Mouse late 2-cell embryos compared with late 1-cell zygotes: whole-embryo proteome (1 to 213 of 426)

Whole mouse embryos were collected late in the one-cell (zygote) stage and late in the two-cell stage and profiled by ultrasensitive label-free proteomics. In the mouse, a minor wave of zygotic transcription starts in the zygote, and the major wave of zygotic genome activation (ZGA) happens during the two-cell stage. Maternal proteins and mRNAs stored in the oocyte are cleared over this period.

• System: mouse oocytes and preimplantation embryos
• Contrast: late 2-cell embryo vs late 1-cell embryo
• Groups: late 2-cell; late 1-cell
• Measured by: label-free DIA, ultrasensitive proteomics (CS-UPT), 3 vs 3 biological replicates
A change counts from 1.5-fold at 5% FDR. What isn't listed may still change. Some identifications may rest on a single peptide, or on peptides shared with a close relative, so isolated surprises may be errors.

Of 5029 proteins compared, 182 were higher and 244 lower in “late 2-cell” than in “late 1-cell”.

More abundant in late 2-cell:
Protein lin-54 homolog (Lin54) [Q571G4]: 60×, 2/2 agree; GDNF-inducible zinc finger protein 1 (Gzf1) [Q4VBD9]: 11×, 2/2 agree; Sp110 nuclear body protein (Sp110) [Q8BVK9]: 9.9×, 3/3 agree; A-kinase anchor protein 8 (Akap8) [Q9DBR0]: 9.6×, 3/3 agree; ATP-dependent RNA helicase DDX18 (Ddx18) [Q8K363]: 9.6×, 3/3 agree; General transcription factor IIE subunit 1 (Gtf2e1) [Q9D0D5]: 7.4×, 3/3 agree; Chromatin target of PRMT1 protein (Chtop) [Q9CY57]: 6.3×, 3/3 agree; TOX high mobility group box family member 4 (Tox4) [Q8BU11]: 6×, 3/3 agree; Microtubule-associated protein 1 light chain 3 beta (Map1lc3b) [Q9CQV6]: 4.9×, 3/3 agree; Probable rRNA-processing protein EBP2 (Ebna1bp2) [Q9D903]: 4.5×, 3/3 agree; RING finger protein 11 (Rnf11) [Q9QYK7]: 3.9×, 3/3 agree; Glutamine synthetase (Glul) [P15105]: 3.9×, 3/3 agree; Metastasis-associated protein MTA2 (Mta2) [Q9R190]: 3.8×, 3/3 agree; GA-binding protein subunit beta-1 (Gabpb1) [Q00420]: 3.8×, 3/3 agree; Ribose-phosphate pyrophosphokinase 1 (Prps1) [Q9D7G0]: 3.7×, 3/3 agree; Selenoprotein S (Selenos) [Q9BCZ4]: 3.5×, 3/3 agree; Pyridoxal kinase (Pdxk) [Q8K183]: 3.2×, 3/3 agree; Glycerol-3-phosphate dehydrogenase 1-like protein (Gpd1l) [Q3ULJ0]: 3×, 3/3 agree; Histone H1.1 (H1-1) [P43275]: 3×, 3/3 agree; Histone H2A type 2-A (Hist2h2aa1) [Q6GSS7]: 3×, 3/3 agree; General transcription factor IIF subunit 1 (Gtf2f1) [Q3THK3]: 3×, 3/3 agree; Fibronectin type-III domain-containing protein 3A (Fndc3a) [Q8BX90]: 2.8×, 3/3 agree; Heat shock protein beta-1 (Hspb1) [P14602]: 2.7×, 3/3 agree; Pre-rRNA-processing protein TSR1 homolog (Tsr1) [Q5SWD9]: 2.6×, 3/3 agree; Gamma-aminobutyric acid receptor-associated protein-like 2 (Gabarapl2) [P60521]: 2.5×, 3/3 agree; DNA topoisomerase 1 (Top1) [Q04750]: 2.5×, 3/3 agree; Pre-mRNA-splicing factor CWC22 homolog (Cwc22) [Q8C5N3]: 2.5×, 3/3 agree; Etoposide-induced protein 2.4 (Ei24) [Q61070]: 2.5×, 3/3 agree; THO complex subunit 4 (Alyref) [O08583]: 2.5×, 3/3 agree.
Vasculin (Gpbp1) [Q6NXH3]: 2.4×, 3/3 agree; U3 small nucleolar ribonucleoprotein protein IMP4 (Imp4) [Q8VHZ7]: 2.4×, 3/3 agree; Cleavage stimulation factor subunit 2 tau variant (Cstf2t) [Q8C7E9]: 2.4×, 3/3 agree; RRP15-like protein (Rrp15) [Q9CYX7]: 2.4×, 3/3 agree; BolA-like protein 1 (Bola1) [Q9D8S9]: 2.4×, 3/3 agree; Condensin complex subunit 1 (Ncapd2) [Q8K2Z4]: 2.3×, 3/3 agree; Serine/threonine-protein phosphatase 4 regulatory subunit 3B (Ppp4r3b) [Q922R5]: 2.3×, 3/3 agree; Elongin-A (Eloa) [Q8CB77]: 2.3×, 3/3 agree; SH2 domain-containing protein 3C (Sh2d3c) [Q9QZS8]: 2.3×, 3/3 agree; 14-3-3 protein sigma (Sfn) [O70456]: 2.2×, 3/3 agree; Methylosome protein WDR77 (Wdr77) [Q99J09]: 2.2×, 3/3 agree; General transcription factor IIF subunit 2 (Gtf2f2) [Q8R0A0]: 2.2×, 3/3 agree; Ubiquitin-conjugating enzyme E2 C (Ube2c) [Q9D1C1]: 2.1×, 3/3 agree; Ras GTPase-activating protein-binding protein 1 (G3bp1) [P97855]: 2.1×, 3/3 agree; SNW domain-containing protein 1 (Snw1) [Q9CSN1]: 2.1×, 3/3 agree; E3 ubiquitin-protein ligase CBL (Cbl) [P22682]: 2.1×, 3/3 agree; ATP-dependent RNA helicase DDX39A (Ddx39a) [Q8VDW0]: 2×, 3/3 agree; Activating transcription factor 7-interacting protein 1 (Atf7ip) [Q7TT18]: 2×, 3/3 agree; DNA-directed RNA polymerases I and III subunit RPAC1 (Polr1c) [P52432]: 2×, 3/3 agree; Xaa-Pro aminopeptidase 1 (Xpnpep1) [Q6P1B1]: 2×, 3/3 agree; Purine nucleoside phosphorylase (Pnp) [P23492]: 2×, 3/3 agree; RE1-silencing transcription factor (Rest) [Q8VIG1]: 1.9×, 3/3 agree; Protein unc-119 homolog B (Unc119b) [Q8C4B4]: 1.9×, 3/3 agree; Far upstream element-binding protein 2 (Khsrp) [Q3U0V1]: 1.9×, 3/3 agree; Histone H2B type 1-P (Hist1h2bp) [Q8CGP2]: 1.9×, 3/3 agree; Histone-lysine N-methyltransferase, H3 lysine-36 specific (Nsd1) [O88491]: 1.9×, 3/3 agree; Hypoxanthine-guanine phosphoribosyltransferase (Hprt1) [P00493]: 1.9×, 3/3 agree; Serine/arginine-rich splicing factor 5 (Srsf5) [O35326]: 1.8×, 3/3 agree; High mobility group protein B3 (Hmgb3) [O54879]: 1.8×, 3/3 agree.
Histone H2A type 1-B (H2ac4/H2ac6/H2ac7/…) [C0HKE1]: 1.8×, 3/3 agree; MOB kinase activator 1B (Mob1b/Mob1a) [Q8BPB0]: 1.7×, 3/3 agree; Ubiquitin-like protein 5 (Ubl5) [Q9EPV8]: 1.7×, 3/3 agree; Microtubule-associated protein 1 light chain 3 alpha (Map1lc3a) [Q91VR7]: 1.7×, 3/3 agree; Splicing factor 1 (Sf1) [Q64213]: 1.7×, 3/3 agree; Bcl-2-associated transcription factor 1 (Bclaf1) [Q8K019]: 1.6×, 3/3 agree; Protein Red (Ik) [Q9Z1M8]: 1.6×, 3/3 agree.

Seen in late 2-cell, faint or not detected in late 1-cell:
Cytoplasmic 60S subunit biogenesis factor ZNF622 (Znf622) [Q91VY9]: 3/3 replicates; Calcium-binding and coiled-coil domain-containing protein 2 (Calcoco2) [A2A6M5]: 3/3 replicates; Developmental pluripotency-associated protein 2 (Dppa2) [Q9CWH0]: 3/3 replicates; Protein FAM32A (Fam32a) [Q9CR80]: 3/3 replicates; Guanylyl cyclase-activating protein 1 (Guca1a) [P43081]: 3/3 replicates; F-box only protein 15 (Fbxo15) [Q9QZN0]: 3/3 replicates; Tripartite motif-containing protein 43B (Trim43b) [P86448]: 3/3 replicates; Sodium-dependent phosphate transport protein 2B (Slc34a2) [Q9DBP0]: 3/3 replicates; TD and POZ domain-containing protein 4 (Tdpoz4) [Q6YCH2]: 3/3 replicates; Caspase-3 (Casp3) [P70677]: 3/3 replicates; Protein strawberry notch homolog 1 (Sbno1) [Q689Z5]: 3/3 replicates; RNA-binding protein NOB1 (Nob1) [Q8BW10]: 3/3 replicates; Ras-related protein Rab-20 (Rab20) [P35295]: 3/3 replicates; Dipeptidyl peptidase 1 (Ctsc) [P97821]: 3/3 replicates; ATP-dependent RNA helicase DDX24 (Ddx24) [Q9ESV0]: 3/3 replicates; Thiamine transporter 2 (Slc19a3) [Q99PL8]: 3/3 replicates; Protein SDA1 homolog (Sdad1) [Q80UZ2]: 3/3 replicates; Myogenesis-regulating glycosidase (Myorg) [Q69ZQ1]: 3/3 replicates; GA-binding protein alpha chain (Gabpa) [Q00422]: 3/3 replicates; DnaJ homolog subfamily B member 14 (Dnajb14) [Q149L6]: 3/3 replicates; Transducin beta-like protein 3 (Tbl3) [Q8C4J7]: 3/3 replicates; Something about silencing protein 10 (Utp3) [Q9JI13]: 3/3 replicates; Probable ATP-dependent RNA helicase DDX52 (Ddx52) [Q8K301]: 3/3 replicates; Chromodomain-helicase-DNA-binding protein 1 (Chd1) [P40201]: 3/3 replicates.
Stathmin-3 (Stmn3) [O70166]: 3/3 replicates; Ribosomal RNA processing protein 1 homolog A (Rrp1) [P56183]: 3/3 replicates; 28S rRNA (cytosine-C(5))-methyltransferase (Nsun5) [Q8K4F6]: 3/3 replicates; Zinc finger HIT domain-containing protein 3 (Znhit3) [Q9CQK1]: 3/3 replicates; Immunity-related GTPase family Q protein (Irgq) [Q8VIM9]: 3/3 replicates; Protein HEXIM1 (Hexim1) [Q8R409]: 3/3 replicates; U3 small nucleolar RNA-associated protein 25 homolog (Utp25) [Q8BTT6]: 3/3 replicates; Nucleolar protein 12 (Nol12) [Q8BG17]: 3/3 replicates; TD and POZ domain-containing protein 5 (Tdpoz5) [Q6YCH1]: 3/3 replicates; Trimethylguanosine synthase (Tgs1) [Q923W1]: 3/3 replicates; RNA-binding protein 5 (Rbm5) [Q91YE7]: 3/3 replicates; RNA-binding protein 28 (Rbm28) [Q8CGC6]: 3/3 replicates; Suppressor APC domain-containing protein 2 (Sapcd2) [Q9D818]: 3/3 replicates; Large ribosomal subunit protein uL30-like 1 (Rpl7l1) [Q9D8M4]: 3/3 replicates; Protein adenylyltransferase FICD (Ficd) [Q8BIX9]: 3/3 replicates; Cystathionine gamma-lyase (Cth) [Q8VCN5]: 3/3 replicates; Nuclear receptor subfamily 5 group A member 2 (Nr5a2) [P45448]: 3/3 replicates; eIF5-mimic protein 1 (Bzw2) [Q91VK1]: 3/3 replicates; Activator of basal transcription 1 (Abt1) [Q9QYL7]: 3/3 replicates; Protein tweety homolog 2 (Ttyh2) [Q3TH73]: 3/3 replicates; Sarcosine dehydrogenase, mitochondrial (Sardh) [Q99LB7]: 3/3 replicates; Chromobox protein homolog 5 (Cbx5) [Q61686]: 3/3 replicates; KRR1 small subunit processome component homolog (Krr1) [Q8BGA5]: 3/3 replicates; Hyaluronan mediated motility receptor (Hmmr) [Q00547]: 3/3 replicates.
Inner nuclear membrane protein Man1 (Lemd3) [Q9WU40]: 3/3 replicates; Lysine-specific demethylase 5B (Kdm5b) [Q80Y84]: 3/3 replicates; Beta-hexosaminidase subunit beta (Hexb) [P20060]: 3/3 replicates; Ribosomal RNA small subunit methyltransferase NEP1 (Emg1) [O35130]: 3/3 replicates; Codanin-1 (Cdan1) [Q8CC12]: 3/3 replicates; Protein EURL homolog (Eurl) [Q9D7G4]: 3/3 replicates; Nucleolar protein 14 (Nop14) [Q8R3N1]: 3/3 replicates; Nucleolar protein 16 (Nop16) [Q9CPT5]: 3/3 replicates; Protein KTI12 homolog (Kti12) [Q9D1R2]: 3/3 replicates; Kelch-like protein 11 (Klhl11) [Q8CE33]: 3/3 replicates; Tripartite motif-containing protein 43C (Trim43c) [P86449]: 3/3 replicates; Nucleolar protein 9 (Nop9) [Q8BMC4]: 3/3 replicates; Nucleolar protein 11 (Nol11) [Q8BJW5]: 3/3 replicates; Ankyrin repeat domain-containing protein 10 (Ankrd10) [Q99LW0]: 3/3 replicates; Zinc finger C3HC-type protein 1 (Zc3hc1) [Q80YV2]: 3/3 replicates; Sphingosine-1-phosphate phosphatase 1 (Sgpp1) [Q9JI99]: 3/3 replicates; FMR1-interacting protein NUFIP1 (Nufip1) [Q9QXX8]: 3/3 replicates.

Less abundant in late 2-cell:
Insulin-like growth factor 2 mRNA-binding protein 2 (Igf2bp2) [Q5SF07]: 16×, 3/3 agree; Survival motor neuron protein (Smn1) [P97801]: 12×, 3/3 agree; Prostate tumor-overexpressed gene 1 protein homolog (Ptov1) [Q91VU8]: 8.7×, 3/3 agree; Laminin subunit beta-1 (Lamb1) [P02469]: 8.2×, 3/3 agree; Laminin subunit gamma-2 (Lamc2) [Q61092]: 8.1×, 2/2 agree; Zinc finger CCCH domain-containing protein 3 (Zc3h3) [Q8CHP0]: 7.8×, 2/2 agree; Zygote arrest protein 1 (Zar1) [Q80SU3]: 7.6×, 3/3 agree; F-box only protein 21 (Fbxo21) [Q8VDH1]: 7×, 2/2 agree; Prostaglandin E synthase 3 (Ptges3) [Q9R0Q7]: 6.9×, 3/3 agree; DDB1- and CUL4-associated factor 6 (Dcaf6) [Q9DC22]: 6×, 2/2 agree; Protein LSM14 homolog B (Lsm14b) [Q8CGC4]: 6×, 3/3 agree; Poly [ADP-ribose] polymerase tankyrase-1 (Tnks) [Q6PFX9]: 5.6×, 3/3 agree; Y-box-binding protein 3 (Ybx3) [Q9JKB3]: 5.3×, 3/3 agree; Eukaryotic translation initiation factor 4E transporter (Eif4enif1) [Q9EST3]: 4.9×, 3/3 agree; Sal-like protein 4 (Sall4) [Q8BX22]: 4.8×, 3/3 agree; Basic helix-loop-helix ARNT-like protein 1 (Bmal1) [Q9WTL8]: 4.5×, 3/3 agree; Protein virilizer homolog (Virma) [A2AIV2]: 4.5×, 3/3 agree; Ankyrin repeat domain-containing protein 17 (Ankrd17) [Q99NH0]: 4.3×, 3/3 agree; Tripartite motif-containing protein 75 (Trim75) [Q3UWZ0]: 4.2×, 3/3 agree; Y-box-binding protein 2 (Ybx2) [Q9Z2C8]: 4.2×, 3/3 agree; Histone RNA hairpin-binding protein (Slbp) [P97440]: 4.1×, 3/3 agree; Transcriptional repressor p66 alpha (Gatad2a) [Q8CHY6]: 4.1×, 3/3 agree; Proline/serine-rich coiled-coil protein 1 (Psrc1) [Q9D0P7]: 4.1×, 3/3 agree; Mesoderm induction early response protein 2 (Mier2) [Q3U3N0]: 4×, 2/2 agree; TP53-binding protein 1 (Tp53bp1) [P70399]: 4×, 3/3 agree; Deleted in azoospermia-like (Dazl) [Q64368]: 3.9×, 3/3 agree; Zinc finger CCHC domain-containing protein 8 (Zcchc8) [Q9CYA6]: 3.8×, 3/3 agree; Little elongation complex subunit 1 (Ice1) [E9Q286]: 3.8×, 3/3 agree; La-related protein 4B (Larp4b) [Q6A0A2]: 3.8×, 3/3 agree.
Mediator of RNA polymerase II transcription subunit 15 (Med15) [Q924H2]: 3.8×, 3/3 agree; Nuclear factor related to kappa-B-binding protein (Nfrkb) [Q6PIJ4]: 3.7×, 2/2 agree; Kinetochore-associated protein DSN1 homolog (Dsn1) [Q9CYC5]: 3.7×, 3/3 agree; Prickle-like protein 1 (Prickle1) [Q3U5C7]: 3.6×, 3/3 agree; Coiled-coil domain-containing protein 117 (Ccdc117) [Q6PB51]: 3.6×, 3/3 agree; Histone PARylation factor 1 (Hpf1) [Q8CFE2]: 3.5×, 3/3 agree; Protein MCM10 homolog (Mcm10) [Q0VBD2]: 3.5×, 2/2 agree; Vacuolar protein sorting-associated protein 72 homolog (Vps72) [Q62481]: 3.5×, 3/3 agree; Wings apart-like protein homolog (Wapl) [Q65Z40]: 3.5×, 3/3 agree; DNA damage-binding protein 2 (Ddb2) [Q99J79]: 3.4×, 2/2 agree; Methylcytosine dioxygenase TET2 (Tet2) [Q4JK59]: 3.4×, 3/3 agree; Thioredoxin domain-containing protein 12 (Txndc12) [Q9CQU0]: 3.3×, 3/3 agree; Transcription factor E2F5 (E2f5) [Q61502]: 3.3×, 3/3 agree; Endoribonuclease Dicer (Dicer1) [Q8R418]: 3.3×, 3/3 agree; Store-operated calcium entry-associated regulatory factor (Saraf) [Q8R3Q0]: 3.3×, 3/3 agree; Regulator of nonsense transcripts 1 (Upf1) [Q9EPU0]: 3.3×, 3/3 agree; Alpha-2-macroglobulin receptor-associated protein (Lrpap1) [P55302]: 3.2×, 3/3 agree; UDP-glucose:glycoprotein glucosyltransferase 1 (Uggt1) [Q6P5E4]: 3.1×, 3/3 agree; S-adenosyl-L-methionine-dependent tRNA 4-demethylwyosine synthase TYW1 (Tyw1) [Q8BJM7]: 3×, 3/3 agree; RNA-binding protein with multiple splicing 2 (Rbpms2) [Q8VC52]: 2.9×, 3/3 agree; Zinc finger SWIM domain-containing protein 3 (Zswim3) [Q8CFL8]: 2.9×, 3/3 agree; N-alpha-acetyltransferase 40 (Naa40) [Q8VE10]: 2.9×, 3/3 agree; Mortality factor 4-like protein 2 (Morf4l2) [Q9R0Q4]: 2.9×, 3/3 agree; Probable ATP-dependent RNA helicase DDX6 (Ddx6) [P54823]: 2.8×, 3/3 agree; SPARC-related modular calcium-binding protein 2 (Smoc2) [Q8CD91]: 2.8×, 2/2 agree; Holliday junction recognition protein (Hjurp) [Q6PG16]: 2.8×, 3/3 agree; ELAV-like protein 2 (Elavl2) [Q60899]: 2.8×, 3/3 agree; Protein PAT1 homolog 2 (Patl2) [A2ARM1]: 2.8×, 3/3 agree; M-phase phosphoprotein 6 (Mphosph6) [Q9D1Q1]: 2.8×, 3/3 agree.
Insulin-like growth factor 2 mRNA-binding protein 3 (Igf2bp3) [Q9CPN8]: 2.7×, 3/3 agree; Bromodomain-containing protein 2 (Brd2) [Q7JJ13]: 2.7×, 3/3 agree; Germinal-center associated nuclear protein (Mcm3ap) [Q9WUU9]: 2.7×, 3/3 agree; Carboxypeptidase A1 (Cpa1) [Q7TPZ8]: 2.6×, 3/3 agree; Protein S100-A9 (S100a9) [P31725]: 2.6×, 2/2 agree; Chromatin remodeling regulator CECR2 (Cecr2) [E9Q2Z1]: 2.6×, 3/3 agree; pre-mRNA 3' end processing protein WDR33 (Wdr33) [Q8K4P0]: 2.6×, 3/3 agree.

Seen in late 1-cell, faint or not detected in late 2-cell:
Transcription initiation factor TFIID subunit 9B (Taf9b) [Q6NZA9]: 3/3 replicates; DNA (cytosine-5)-methyltransferase 3-like (Dnmt3l) [Q9CWR8]: 3/3 replicates; Macrophage immunometabolism regulator (Macir) [Q8VEB3]: 3/3 replicates; Forkhead box protein K1 (Foxk1) [P42128]: 3/3 replicates; Zinc finger protein basonuclin-1 (Bnc1) [O35914]: 3/3 replicates; DNA cross-link repair 1A protein (Dclre1a) [Q9JIC3]: 3/3 replicates; Terminal nucleotidyltransferase 4A (Tent4a) [Q6PB75]: 3/3 replicates; PH-interacting protein (Phip) [Q8VDD9]: 3/3 replicates; piRNA biogenesis protein EXD1 (Exd1) [Q8CDF7]: 3/3 replicates; Zinc finger protein 316 (Znf316) [Q6PGE4]: 3/3 replicates.
Nuclear receptor coactivator 6 (Ncoa6) [Q9JL19]: 3/3 replicates; F-box only protein 43 (Fbxo43) [Q8CDI2]: 3/3 replicates; Exonuclease 3'-5' domain-containing protein 2 (Exd2) [Q8VEG4]: 3/3 replicates; Kelch domain-containing protein 3 (Klhdc3) [Q8VEM9]: 3/3 replicates; Eukaryotic translation initiation factor 2-alpha kinase 1 (Eif2ak1) [Q9Z2R9]: 3/3 replicates; PWWP domain-containing DNA repair factor 3A (Pwwp3a) [Q6DID5]: 3/3 replicates; FAD-dependent oxidoreductase domain-containing protein 2 (Foxred2) [Q3USW5]: 3/3 replicates; Transmembrane protein 131 (Tmem131) [O70472]: 3/3 replicates.

Several proteins typical of the two-cell transcriptional programme, such as Dppa2, Trim43b and Tdpoz4, were found only in two-cell embryos, along with basal transcription factors (Gtf2e1, Gtf2f1) and rRNA-processing proteins. Oocyte-derived RNA-binding and storage factors fell, including Zar1, Ybx2, Lsm14b, Dazl and Eif4enif1, which fits the clearance of maternal products after fertilization. Histones as a group were slightly higher in two-cell embryos.